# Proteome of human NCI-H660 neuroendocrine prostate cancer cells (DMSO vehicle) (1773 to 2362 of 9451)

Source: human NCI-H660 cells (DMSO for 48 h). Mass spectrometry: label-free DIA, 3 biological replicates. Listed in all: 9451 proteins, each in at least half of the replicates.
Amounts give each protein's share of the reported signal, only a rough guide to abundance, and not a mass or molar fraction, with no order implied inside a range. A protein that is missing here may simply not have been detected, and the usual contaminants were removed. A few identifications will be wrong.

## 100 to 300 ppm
Gene name	Description
ABCB7	Iron-sulfur clusters transporter ABCB7, mitochondrial
ACACA	Acetyl-CoA carboxylase 1
ACBD3	Golgi resident protein GCP60
AGO2	Protein argonaute-2
AGPAT2	1-acyl-sn-glycerol-3-phosphate acyltransferase beta
AK3	GTP:AMP phosphotransferase AK3, mitochondrial
ALG2	Alpha-1,3/1,6-mannosyltransferase ALG2
AP1S1	AP-1 complex subunit sigma-1A
AP3B1	AP-3 complex subunit beta-1
APP	Amyloid-beta precursor protein
ARPC1A	Actin-related protein 2/3 complex subunit 1A
ATP2C1	Calcium-transporting ATPase type 2C member 1
ATP6AP1	V-type proton ATPase subunit S1
ATP6V0A1	V-type proton ATPase 116 kDa subunit a 1
ATP6V1E1	V-type proton ATPase subunit E 1
B2M	Beta-2-microglobulin
BACC1	BPTF-associated chromatin complex component 1
BMS1	Ribosome biogenesis protein BMS1 homolog
CASP7	Caspase-7
CC2D1A	Coiled-coil and C2 domain-containing protein 1A
CCDC6	Coiled-coil domain-containing protein 6
CCNL1	Cyclin-L1
CEP97	Centrosomal protein of 97 kDa
CHCHD3	MICOS complex subunit MIC19
CHERP	Calcium homeostasis endoplasmic reticulum protein
CHMP2A	Charged multivesicular body protein 2a
CHMP3	Charged multivesicular body protein 3
CNOT1	CCR4-NOT transcription complex subunit 1
CNP	2',3'-cyclic-nucleotide 3'-phosphodiesterase
COPS4	COP9 signalosome complex subunit 4
COX5B	Cytochrome c oxidase subunit 5B, mitochondrial
CPSF2	Cleavage and polyadenylation specificity factor subunit 2
CSDE1	Cold shock domain-containing protein E1
CTTN	Src substrate cortactin
CUL3	Cullin-3
CYTH2	Cytohesin-2
DAP3	Small ribosomal subunit protein mS29
DCAKD	Dephospho-CoA kinase domain-containing protein
DCTN1	Dynactin subunit 1
DDX23	Probable ATP-dependent RNA helicase DDX23
DDX47	Probable ATP-dependent RNA helicase DDX47
DDX59	Probable ATP-dependent RNA helicase DDX59
DIDO1	Death-inducer obliterator 1
DLGAP5	Disks large-associated protein 5
DNAJC3	DnaJ homolog subfamily C member 3
DNPH1	5-hydroxymethyl-dUMP N-hydrolase
DTYMK	Thymidylate kinase
DUSP23	Dual specificity protein phosphatase 23
DYNLRB1	Dynein light chain roadblock-type 1
EBP	3-beta-hydroxysteroid-Delta(8),Delta(7)-isomerase
EIF3K	Eukaryotic translation initiation factor 3 subunit K
EIF4A2	Eukaryotic initiation factor 4A-II
FARSA	Phenylalanine--tRNA ligase alpha subunit
FRG1	Protein FRG1
FTSJ3	pre-rRNA 2'-O-ribose RNA methyltransferase FTSJ3
GATAD2B	Transcriptional repressor p66-beta
GCDH	Glutaryl-CoA dehydrogenase, mitochondrial
GDAP1	Ganglioside-induced differentiation-associated protein 1
GPS1	COP9 signalosome complex subunit 1
HLTF	Helicase-like transcription factor
IRF6	Interferon regulatory factor 6
ITPA	Inosine triphosphate pyrophosphatase
JPT2	Jupiter microtubule associated homolog 2
JUP	Junction plakoglobin
KGD4	Alpha-ketoglutarate dehydrogenase component 4
KIF1A	Kinesin-like protein KIF1A
KIF2C	Kinesin-like protein KIF2C
L2HGDH	L-2-hydroxyglutarate dehydrogenase, mitochondrial
LAS1L	Ribosomal biogenesis protein LAS1L
LCMT1	Leucine carboxyl methyltransferase 1
LYPLAL1	Lysophospholipase-like protein 1
MAOA	Amine oxidase [flavin-containing] A
MAP1B	Microtubule-associated protein 1B
MAPRE1	Microtubule-associated protein RP/EB family member 1
MAPRE2	Microtubule-associated protein RP/EB family member 2
MBD1	Methyl-CpG-binding domain protein 1
MEPCE	7SK snRNA methylphosphate capping enzyme
MGST1	Microsomal glutathione S-transferase 1
MTA1	Metastasis-associated protein MTA1
MTAP	S-methyl-5'-thioadenosine phosphorylase
MZT2B	Mitotic-spindle organizing protein 2B
NAA15	N-alpha-acetyltransferase 15, NatA auxiliary subunit
NBN	Nibrin
NDUFAF3	NADH dehydrogenase [ubiquinone] 1 alpha subcomplex assembly factor 3
NDUFB3	NADH dehydrogenase [ubiquinone] 1 beta subcomplex subunit 3
NDUFS4	NADH dehydrogenase [ubiquinone] iron-sulfur protein 4, mitochondrial
NIPBL	Nipped-B-like protein
NMT1	Glycylpeptide N-tetradecanoyltransferase 1
NOSIP	Nitric oxide synthase-interacting protein
NRF1	Nuclear respiratory factor 1
NSA2	Ribosome biogenesis protein NSA2 homolog
NUP107	Nuclear pore complex protein Nup107
OSBPL8	Oxysterol-binding protein-related protein 8
PAFAH1B2	Platelet-activating factor acetylhydrolase IB subunit alpha2
PAPSS1	Bifunctional 3'-phosphoadenosine 5'-phosphosulfate synthase 1
PATL1	Protein PAT1 homolog 1
PCMT1	Protein-L-isoaspartate(D-aspartate) O-methyltransferase
PDCD10	Programmed cell death protein 10
PDLIM5	PDZ and LIM domain protein 5
PELP1	Proline-, glutamic acid- and leucine-rich protein 1
PHC2	Polyhomeotic-like protein 2
PHYH	Phytanoyl-CoA dioxygenase, peroxisomal
PI4KA	Phosphatidylinositol 4-kinase alpha
PIN4	Peptidyl-prolyl cis-trans isomerase NIMA-interacting 4
PITPNB	Phosphatidylinositol transfer protein beta isoform
PLXNA2	Plexin-A2
PMPCA	Mitochondrial-processing peptidase subunit alpha
POLA1	DNA polymerase alpha catalytic subunit
POLR2J/POLR2J3	DNA-directed RNA polymerase II subunit RPB11-a
PPP4R3A	Serine/threonine-protein phosphatase 4 regulatory subunit 3A
PPT1	Palmitoyl-protein thioesterase 1
PRKACB	cAMP-dependent protein kinase catalytic subunit beta
PRPF38A	Pre-mRNA-splicing factor 38A
QSOX2	Sulfhydryl oxidase 2
RAB23	Ras-related protein Rab-23
RAE1	mRNA export factor RAE1
RALGAPB	Ral GTPase-activating protein subunit beta
RANBP2	E3 SUMO-protein ligase RanBP2
RBM25	RNA-binding protein 25
RDH14	Retinol dehydrogenase 14
RER1	Protein RER1
RFK	Riboflavin kinase
RHEB	GTP-binding protein Rheb
RP2	Protein XRP2
RPRD1A	Regulation of nuclear pre-mRNA domain-containing protein 1A
RRP12	RRP12-like protein
SCYL1	N-terminal kinase-like protein
SEC63	Translocation protein SEC63 homolog
SHMT1	Serine hydroxymethyltransferase, cytosolic
SLC25A10	Mitochondrial dicarboxylate carrier
SMARCD1	SWI/SNF-related matrix-associated actin-dependent regulator of chromatin subfamily D member 1
SMARCD2	SWI/SNF-related matrix-associated actin-dependent regulator of chromatin subfamily D member 2
SMC2	Structural maintenance of chromosomes protein 2
SNRNP27	U4/U6.U5 small nuclear ribonucleoprotein 27 kDa protein
SNRNP40	U5 small nuclear ribonucleoprotein 40 kDa protein
SNX4	Sorting nexin-4
SRC	Proto-oncogene tyrosine-protein kinase Src
SRP19	Signal recognition particle 19 kDa protein
SRR	Serine racemase
STAM	Signal transducing adapter molecule 1
STK26	Serine/threonine-protein kinase 26
STXBP2	Syntaxin-binding protein 2
SYP	Synaptophysin
TBCE	Tubulin-specific chaperone E
TCEAL4	Transcription elongation factor A protein-like 4
TDRKH	Tudor and KH domain-containing protein
TEX10	Testis-expressed protein 10
THOC6	THO complex subunit 6
THOP1	Thimet oligopeptidase
THYN1	Thymocyte nuclear protein 1
TM9SF4	Transmembrane 9 superfamily member 4
TMEM11	Transmembrane protein 11, mitochondrial
TNPO3	Transportin-3
TOM1	Target of Myb1 membrane trafficking protein
TOR1AIP1	Torsin-1A-interacting protein 1
TPD52L2	Tumor protein D54
TRIM72	Tripartite motif-containing protein 72
TSFM	Elongation factor Ts, mitochondrial
UBE2L3	Ubiquitin-conjugating enzyme E2 L3
UNC119B	Protein unc-119 homolog B
WBP11	WW domain-binding protein 11
WDR13	WD repeat-containing protein 13
WDR36	WD repeat-containing protein 36
WDR75	WD repeat-containing protein 75
XPO7	Exportin-7
ZC3H11A	Zinc finger CCCH domain-containing protein 11A
ZDHHC13	Palmitoyltransferase ZDHHC13

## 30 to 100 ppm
Gene	Description
ABHD16A	Phosphatidylserine lipase ABHD16A
ACOT8	Acyl-coenzyme A thioesterase 8
AGAP1	Arf-GAP with GTPase, ANK repeat and PH domain-containing protein 1
AGL	Glycogen debranching enzyme
AGRN	Agrin
AKR7A3	Aldo-keto reductase family 7 member A3
ALDH4A1	Delta-1-pyrroline-5-carboxylate dehydrogenase, mitochondrial
ALG6	Dolichyl pyrophosphate Man9GlcNAc2 alpha-1,3-glucosyltransferase
ALG8	Dolichyl pyrophosphate Glc1Man9GlcNAc2 alpha-1,3-glucosyltransferase
ALG9	Alpha-1,2-mannosyltransferase ALG9
APLP2	Amyloid beta precursor like protein 2
APOO	MICOS complex subunit MIC26
ARAF	Serine/threonine-protein kinase A-Raf
ARID1A	AT-rich interactive domain-containing protein 1A
ARL2	ADP-ribosylation factor-like protein 2
ARMC1	Armadillo repeat-containing protein 1
ARMC6	Armadillo repeat-containing protein 6
ARMT1	Damage-control phosphatase ARMT1
ASPSCR1	Tether containing UBX domain for GLUT4
ATG3	Ubiquitin-like-conjugating enzyme ATG3
ATP13A1	Endoplasmic reticulum transmembrane helix translocase
ATP5PF	ATP synthase peripheral stalk subunit F6, mitochondrial
ATP6V0A2	V-type proton ATPase 116 kDa subunit a 2
AURKB	Aurora kinase B
B4GALT1	Beta-1,4-galactosyltransferase 1
BCAS2	Pre-mRNA-splicing factor SPF27
BCAT2	Branched-chain-amino-acid aminotransferase, mitochondrial
BCL2L11	Bcl-2-like protein 11
BLVRB	Flavin reductase (NADPH)
BOP1	Ribosome biogenesis protein BOP1
BPNT2	Golgi-resident adenosine 3',5'-bisphosphate 3'-phosphatase
BSCL2	Seipin
CASK	Peripheral plasma membrane protein CASK
CASP6	Caspase-6
CBR4	3-oxoacyl-[acyl-carrier-protein] reductase
CBX3	Chromobox protein homolog 3
CCAR1	Cell division cycle and apoptosis regulator protein 1
CD320	CD320 antigen
CDK11B	Cyclin-dependent kinase 11B
CDK16	Cyclin-dependent kinase 16
CDKN2A	Cyclin-dependent kinase inhibitor 2A
CENPB	Major centromere autoantigen B
CERS6	Ceramide synthase 6
CIAO1	Probable cytosolic iron-sulfur protein assembly protein CIAO1
CISD1	CDGSH iron-sulfur domain-containing protein 1
CLGN	Calmegin
CLPP	ATP-dependent Clp protease proteolytic subunit, mitochondrial
CLPTM1L	Lipid scramblase CLPTM1L
CLPX	ATP-dependent clpX-like chaperone, mitochondrial
CLU	Clusterin
CLUH	Clustered mitochondria protein homolog
CMTR1	Cap-specific mRNA (nucleoside-2'-O-)-methyltransferase 1
CNOT9	CCR4-NOT transcription complex subunit 9
COG1	Conserved oligomeric Golgi complex subunit 1
COL21A1	Collagen alpha-1(XXI) chain
COMMD3	COMM domain-containing protein 3
COMT	Catechol O-methyltransferase
COPE	Coatomer subunit epsilon
COPS2	COP9 signalosome complex subunit 2
CPE	Carboxypeptidase E
CPOX	Oxygen-dependent coproporphyrinogen-III oxidase, mitochondrial
CPSF4	Cleavage and polyadenylation specificity factor subunit 4
CSMD2	CUB and sushi domain-containing protein 2
CSNK2A1	Casein kinase II subunit alpha
CTNNB1	Catenin beta-1
CUL4A	Cullin-4A
CUL5	Cullin-5
CYP20A1	Cytochrome P450 20A1
DBN1	Drebrin
DBNL	Drebrin-like protein
DCAF7	DDB1- and CUL4-associated factor 7
DCAF8	DDB1- and CUL4-associated factor 8
DCXR	L-xylulose reductase
DDRGK1	DDRGK domain-containing protein 1
DDX28	Probable ATP-dependent RNA helicase DDX28
DDX42	ATP-dependent RNA helicase DDX42
DDX49	Probable ATP-dependent RNA helicase DDX49
DENR	Density-regulated protein
DHFR	Dihydrofolate reductase
DHPS	Deoxyhypusine synthase
DHRS4	Dehydrogenase/reductase SDR family member 4
DHX36	ATP-dependent DNA/RNA helicase DHX36
DIPK2A	Divergent protein kinase domain 2A
DIS3	Exosome complex exonuclease RRP44
DPM3	Dolichol-phosphate mannosyltransferase subunit 3
DPP3	Dipeptidyl peptidase 3
DPP9	Dipeptidyl peptidase 9
DPY30	Protein dpy-30 homolog
DPYSL4	Dihydropyrimidinase-related protein 4
DPYSL5	Dihydropyrimidinase-related protein 5
DR1	Protein Dr1
DTD1	D-aminoacyl-tRNA deacylase 1
EDC4	Enhancer of mRNA-decapping protein 4
EDF1	Endothelial differentiation-related factor 1
EEFSEC	Selenocysteine-specific elongation factor
EFL1	Elongation factor-like GTPase 1
EIF2B3	Translation initiation factor eIF2B subunit gamma
EIF3G	Eukaryotic translation initiation factor 3 subunit G
EIF4E	Eukaryotic translation initiation factor 4E
EIF5A	Eukaryotic translation initiation factor 5A-1
ELOVL5	Very long chain fatty acid elongase 5
EMC4	ER membrane protein complex subunit 4
EML4	Echinoderm microtubule-associated protein-like 4
ENSA	Alpha-endosulfine
ERLEC1	Endoplasmic reticulum lectin 1
ESYT2	Extended synaptotagmin-2
EXOC4	Exocyst complex component 4
EXOSC3	Exosome complex component RRP40
FADS2	Acyl-CoA 6-desaturase
FAH	Fumarylacetoacetase
FAM120A	Constitutive coactivator of PPAR-gamma-like protein 1
FAM120B	Constitutive coactivator of peroxisome proliferator-activated receptor gamma
FAM241B	Protein FAM241B
FASTKD5	FAST kinase domain-containing protein 5, mitochondrial
FDFT1	Squalene synthase
FDX1	Adrenodoxin, mitochondrial
FKBP8	Peptidyl-prolyl cis-trans isomerase FKBP8
FLII	Protein flightless-1 homolog
FTO	Alpha-ketoglutarate-dependent dioxygenase FTO
FUBP3	Far upstream element-binding protein 3
FYTTD1	UAP56-interacting factor
G3BP2	Ras GTPase-activating protein-binding protein 2
GABARAPL2	Gamma-aminobutyric acid receptor-associated protein-like 2
GALK2	N-acetylgalactosamine kinase
GEMIN5	Gem-associated protein 5
GET4	Golgi to ER traffic protein 4 homolog
GLG1	Golgi apparatus protein 1
GLRX5	Glutaredoxin-related protein 5, mitochondrial
GNL1	Guanine nucleotide-binding protein-like 1
GNL2	Nucleolar GTP-binding protein 2
GPD1L	Glycerol-3-phosphate dehydrogenase 1-like protein
GPR107	Protein GPR107
GPX3	Glutathione peroxidase 3
GRB10	Growth factor receptor-bound protein 10
GSS	Glutathione synthetase
GUK1	Guanylate kinase
GUSB	Beta-glucuronidase
GYG1	Glycogenin-1
H1-0	Histone H1.0
HARS1	Histidine--tRNA ligase, cytoplasmic
HEBP2	Heme-binding protein 2
HGD	Homogentisate 1,2-dioxygenase
HID1	Protein HID1
HIGD2A	HIG1 domain family member 2A, mitochondrial
HNRNPLL	Heterogeneous nuclear ribonucleoprotein L-like
HPSE	Heparanase
HRAS	GTPase HRas
HSPA13	Heat shock 70 kDa protein 13
HTATIP2	Protein HTATIP2
HTATSF1	17S U2 SnRNP complex component HTATSF1
HTRA1	Serine protease HTRA1
ICMT	Protein-S-isoprenylcysteine O-methyltransferase
IDE	Insulin-degrading enzyme
IFT27	Intraflagellar transport protein 27 homolog
IGBP1	Immunoglobulin-binding protein 1
IGFBP5	Insulin-like growth factor-binding protein 5
INPPL1	Phosphatidylinositol 3,4,5-trisphosphate 5-phosphatase 2
INTS11	Integrator complex subunit 11
ITCH	E3 ubiquitin-protein ligase Itchy homolog
KDM2A	Lysine-specific demethylase 2A
KDM3B	Lysine-specific demethylase 3B
KIF2A	Kinesin-like protein KIF2A
KIF4A	Chromosome-associated kinesin KIF4A
KIFBP	KIF-binding protein
KNTC1	Kinetochore-associated protein 1
KTN1	Kinectin
LARP7	La-related protein 7
LIMS1	LIM and senescent cell antigen-like-containing domain protein 1
LIN7C	Protein lin-7 homolog C
LLGL1	Lethal(2) giant larvae protein homolog 1
LRATD2	Protein LRATD2
LRRC14	Leucine-rich repeat-containing protein 14
LRWD1	Leucine-rich repeat and WD repeat-containing protein 1
LSM12	Protein LSM12
MAGED2	Melanoma-associated antigen D2
MAP2K1	Dual specificity mitogen-activated protein kinase kinase 1
MARCKS	Myristoylated alanine-rich C-kinase substrate
MBOAT7	Membrane-bound acylglycerophosphatidylinositol O-acyltransferase MBOAT7
MCU	Calcium uniporter protein, mitochondrial
MED30	Mediator of RNA polymerase II transcription subunit 30
MESD	LRP chaperone MESD
METTL1	tRNA (guanine-N(7)-)-methyltransferase
MIPEP	Mitochondrial intermediate peptidase
MOB1B	MOB kinase activator 1B
MPDU1	Mannose-P-dolichol utilization defect 1 protein
MPHOSPH8	M-phase phosphoprotein 8
MRPL16	Large ribosomal subunit protein uL16m
MRPL24	Large ribosomal subunit protein uL24m
MRPL38	Large ribosomal subunit protein mL38
MRPL46	Large ribosomal subunit protein mL46
MRPS22	Small ribosomal subunit protein mS22
MRPS34	Small ribosomal subunit protein mS34
MRPS6	Small ribosomal subunit protein bS6m
MSMO1	Methylsterol monooxygenase 1
MTOR	Serine/threonine-protein kinase mTOR
MVK	Mevalonate kinase
MYH10	Myosin-10
MYH14	Myosin-14
NAA25	N-alpha-acetyltransferase 25, NatB auxiliary subunit
NAA40	N-alpha-acetyltransferase 40
NAA50	N-alpha-acetyltransferase 50
NAMPT	Nicotinamide phosphoribosyltransferase
NAT10	RNA cytidine acetyltransferase
NCAPD3	Condensin-2 complex subunit D3
NCDN	Neurochondrin
NCK1	SH2/SH3 adapter protein NCK1
NCKAP1	Nck-associated protein 1
NCOA5	Nuclear receptor coactivator 5
NDUFAF4	NADH dehydrogenase [ubiquinone] 1 alpha subcomplex assembly factor 4
NDUFS5	NADH dehydrogenase [ubiquinone] iron-sulfur protein 5
NELFB	Negative elongation factor B
NFU1	NFU1 iron-sulfur cluster scaffold homolog, mitochondrial
NFXL1	NF-X1-type zinc finger protein NFXL1
NLN	Neurolysin, mitochondrial
NLRX1	NLR family member X1
NOP9	Nucleolar protein 9
NPLOC4	Nuclear protein localization protein 4 homolog
NPNT	Nephronectin
NT5DC3	5'-nucleotidase domain-containing protein 3
NTHL1	Endonuclease III-like protein 1
NTPCR	Cancer-related nucleoside-triphosphatase
NUBP1	Cytosolic Fe-S cluster assembly factor NUBP1
NUP153	Nuclear pore complex protein Nup153
NUP214	Nuclear pore complex protein Nup214
NUP62	Nuclear pore glycoprotein p62
NUP88	Nuclear pore complex protein Nup88
NXF1	Nuclear RNA export factor 1
OARD1	ADP-ribose glycohydrolase OARD1
OPA1	Dynamin-like GTPase OPA1, mitochondrial
OS9	Protein OS-9
OSBPL11	Oxysterol-binding protein-related protein 11
OSBPL2	Oxysterol-binding protein-related protein 2
OSBPL3	Oxysterol-binding protein-related protein 3
OSTF1	Osteoclast-stimulating factor 1
OXSR1	Serine/threonine-protein kinase OSR1
P2RX4	P2X purinoceptor 4
PALLD	Palladin
PAN2	PAN2-PAN3 deadenylation complex catalytic subunit PAN2
PANK4	4'-phosphopantetheine phosphatase
PCYOX1L	Prenylcysteine oxidase 1-like
PDAP1	28 kDa heat- and acid-stable phosphoprotein
PDCD6IP	Programmed cell death 6-interacting protein
PDCL3	Phosducin-like protein 3
PDK1	[Pyruvate dehydrogenase (acetyl-transferring)] kinase isozyme 1, mitochondrial
PDK3	[Pyruvate dehydrogenase (acetyl-transferring)] kinase isozyme 3, mitochondrial
PDLIM7	PDZ and LIM domain protein 7
PDP1	[Pyruvate dehydrogenase [acetyl-transferring]]-phosphatase 1, mitochondrial
PDSS2	All trans-polyprenyl-diphosphate synthase PDSS2
PEG10	Retrotransposon-derived protein PEG10
PES1	Pescadillo homolog
PFAS	Phosphoribosylformylglycinamidine synthase
PFDN1	Prefoldin subunit 1
PFDN5	Prefoldin subunit 5
PHF8	Histone lysine demethylase PHF8
PIAS2	E3 SUMO-protein ligase PIAS2
PITPNM2	Membrane-associated phosphatidylinositol transfer protein 2
PITRM1	Presequence protease, mitochondrial
PKN1	Serine/threonine-protein kinase N1
PKN2	Serine/threonine-protein kinase N2
PLD3	5'-3' exonuclease PLD3
PLGRKT	Plasminogen receptor (KT)
PLP2	Proteolipid protein 2
PMM2	Phosphomannomutase 2
POFUT1	GDP-fucose protein O-fucosyltransferase 1
POGLUT3	Protein O-glucosyltransferase 3
POLD2	DNA polymerase delta subunit 2
POMGNT2	Protein O-linked-mannose beta-1,4-N-acetylglucosaminyltransferase 2
POU2F1	POU domain, class 2, transcription factor 1
POU3F2	POU domain, class 3, transcription factor 2
PPAN	Suppressor of SWI4 1 homolog
PPAT	Amidophosphoribosyltransferase
PPIL4	Peptidyl-prolyl cis-trans isomerase-like 4
PPP1R14B	Protein phosphatase 1 regulatory subunit 14B
PPP2R2A	Serine/threonine-protein phosphatase 2A 55 kDa regulatory subunit B alpha isoform
PPP2R5E	Serine/threonine-protein phosphatase 2A 56 kDa regulatory subunit epsilon isoform
PPP3CA	Protein phosphatase 3 catalytic subunit alpha
PPP6R3	Serine/threonine-protein phosphatase 6 regulatory subunit 3
PREPL	Prolyl endopeptidase-like
PRKAA1	5'-AMP-activated protein kinase catalytic subunit alpha-1
PRKCH	Protein kinase C eta type
PRKRA	Interferon-inducible double-stranded RNA-dependent protein kinase activator A
PRP4K	Serine/threonine-protein kinase PRP4 homolog
PRPF38B	Pre-mRNA-splicing factor 38B
PSMB8	Proteasome subunit beta type-8
PSMD10	26S proteasome non-ATPase regulatory subunit 10
PSME4	Proteasome activator complex subunit 4
PTCD3	Small ribosomal subunit protein mS39
PTK7	Inactive tyrosine-protein kinase 7
PTPN11	Tyrosine-protein phosphatase non-receptor type 11
PTPN23	Tyrosine-protein phosphatase non-receptor type 23
PTPN6	Tyrosine-protein phosphatase non-receptor type 6
PYM1	Partner of Y14 and mago
QTRT2	Queuine tRNA-ribosyltransferase accessory subunit 2
RAB13	Ras-related protein Rab-13
RAB20	Ras-related protein Rab-20
RAB27A	Ras-related protein Rab-27A
RAB3GAP1	Rab3 GTPase-activating protein catalytic subunit
RAB5A	Ras-related protein Rab-5A
RABGAP1	Rab GTPase-activating protein 1
RABL3	Rab-like protein 3
RALGAPA1	Ral GTPase-activating protein subunit alpha-1
RANBP9	Ran-binding protein 9
RARS2	Probable arginine--tRNA ligase, mitochondrial
RBM12	RNA-binding protein 12
RBM34	RNA-binding protein 34
RCL1	RNA 3'-terminal phosphate cyclase-like protein
RETREG3	Reticulophagy regulator 3
RETSAT	All-trans-retinol 13,14-reductase
RIMS2	Regulating synaptic membrane exocytosis protein 2
ROCK2	Rho-associated protein kinase 2
RRBP1	Ribosome-binding protein 1
RRM1	Ribonucleoside-diphosphate reductase large subunit
RRM2	Ribonucleoside-diphosphate reductase subunit M2
RRP9	U3 small nucleolar RNA-interacting protein 2
RTCA	RNA 3'-terminal phosphate cyclase
RTRAF	RNA transcription, translation and transport factor protein
RUFY1	RUN and FYVE domain-containing protein 1
SARM1	NAD(+) hydrolase SARM1
SCAF8	SR-related and CTD-associated factor 8
SCAMP2	Secretory carrier-associated membrane protein 2
SCFD1	Sec1 family domain-containing protein 1
SCML2	Sex comb on midleg-like protein 2
SCPEP1	Retinoid-inducible serine carboxypeptidase
SDCBP	Syntenin-1
SEC16A	Protein transport protein Sec16A
SEH1L	Nucleoporin SEH1
SEL1L	Protein sel-1 homolog 1
SELENOH	Selenoprotein H
SENP3	Sentrin-specific protease 3
SEPTIN8	Septin-8
SETD3	Actin-histidine N-methyltransferase
SF3B4	Splicing factor 3B subunit 4
SF3B6	Splicing factor 3B subunit 6
SH3BGRL	Adapter SH3BGRL
SIAE	Sialate O-acetylesterase
SIGIRR	Single Ig IL-1-related receptor
SIN3A	Paired amphipathic helix protein Sin3a
SLC35B2	Adenosine 3'-phospho 5'-phosphosulfate transporter 1
SLC39A7	Zinc transporter SLC39A7
SLC41A3	Solute carrier family 41 member 3
SMARCA2	SWI/SNF-related matrix-associated actin-dependent regulator of chromatin subfamily A member 2
SMC4	Structural maintenance of chromosomes protein 4
SNRPA	U1 small nuclear ribonucleoprotein A
SNRPC	U1 small nuclear ribonucleoprotein C
SNX5	Sorting nexin-5
SOD2	Superoxide dismutase [Mn], mitochondrial
SON	Protein SON
SPAG9	C-Jun-amino-terminal kinase-interacting protein 4
SPRYD4	SPRY domain-containing protein 4
SQOR	Sulfide:quinone oxidoreductase, mitochondrial
SRRM1	Serine/arginine repetitive matrix protein 1
SSR3	Translocon-associated protein subunit gamma
ST14	Suppressor of tumorigenicity 14 protein
STAG1	Cohesin subunit SA-1
STAG2	Cohesin subunit SA-2
STAMBP	STAM-binding protein
STARD10	START domain-containing protein 10
STAU1	Double-stranded RNA-binding protein Staufen homolog 1
STRIP1	Striatin-interacting protein 1
STX12	Syntaxin-12
STX5	Syntaxin-5
SUCLA2	Succinate--CoA ligase [ADP-forming] subunit beta, mitochondrial
SUN2	SUN domain-containing protein 2
SUPT6H	Transcription elongation factor SPT6
SURF2	Surfeit locus protein 2
SYAP1	Synapse-associated protein 1
TATDN1	Deoxyribonuclease TATDN1
TBC1D9B	TBC1 domain family member 9B
TBL1XR1	F-box-like/WD repeat-containing protein TBL1XR1
TCOF1	Treacle protein
TFAP2A	Transcription factor AP-2-alpha
TFB2M	Dimethyladenosine transferase 2, mitochondrial
TFCP2	Alpha-globin transcription factor CP2
TFG	Protein TFG
THNSL1	Threonine synthase-like 1
TIMM13	Mitochondrial import inner membrane translocase subunit Tim13
TIMM9	Mitochondrial import inner membrane translocase subunit Tim9
TJP2	Tight junction protein 2
TK1	Thymidine kinase, cytosolic
TMED1	Transmembrane emp24 domain-containing protein 1
TMED2	Transmembrane emp24 domain-containing protein 2
TMEM214	Transmembrane protein 214
TMEM70	Transmembrane protein 70, mitochondrial
TMOD3	Tropomodulin-3
TOE1	Target of EGR1 protein 1
TOLLIP	Toll-interacting protein
TOMM20	Mitochondrial import receptor subunit TOM20 homolog
TP53I11	Tumor protein p53-inducible protein 11
TPBG	Trophoblast glycoprotein
TPMT	Thiopurine S-methyltransferase
TRIP12	E3 ubiquitin-protein ligase TRIP12
TRMT5	tRNA (guanine(37)-N(1))-methyltransferase
TSN	Translin
TSR1	Pre-rRNA-processing protein TSR1 homolog
TST	Thiosulfate sulfurtransferase
TTK	Dual specificity protein kinase TTK
TUBGCP2	Gamma-tubulin complex component 2
TXNDC15	Thioredoxin domain-containing protein 15
TXNRD2	Thioredoxin reductase 2, mitochondrial
TYMS	Thymidylate synthase
UBE2O	(E3-independent) E2 ubiquitin-conjugating enzyme
UBFD1	Ubiquitin domain-containing protein UBFD1
UBR5	E3 ubiquitin-protein ligase UBR5
UBXN6	UBX domain-containing protein 6
UFC1	Ubiquitin-fold modifier-conjugating enzyme 1
UMPS	Uridine 5'-monophosphate synthase
UNC45A	Protein unc-45 homolog A
UQCC1	Ubiquinol-cytochrome c reductase complex assembly factor 1
USP24	Ubiquitin carboxyl-terminal hydrolase 24
USP9Y	Ubiquitin carboxyl-terminal hydrolase 9Y
VMA21	Vacuolar ATPase assembly integral membrane protein VMA21
VPS53	Vacuolar protein sorting-associated protein 53 homolog
VTA1	Vacuolar protein sorting-associated protein VTA1 homolog
WDHD1	WD repeat and HMG-box DNA-binding protein 1
WDR18	WD repeat-containing protein 18
WIPI2	WD repeat domain phosphoinositide-interacting protein 2
YKT6	Synaptobrevin homolog YKT6
YRDC	Threonylcarbamoyl-AMP synthase
ZC3HAV1	Zinc finger CCCH-type antiviral protein 1
ZDHHC21	Palmitoyltransferase ZDHHC21
ZNF207	BUB3-interacting and GLEBS motif-containing protein ZNF207
ZNF512	Zinc finger protein 512
ZWILCH	Protein zwilch homolog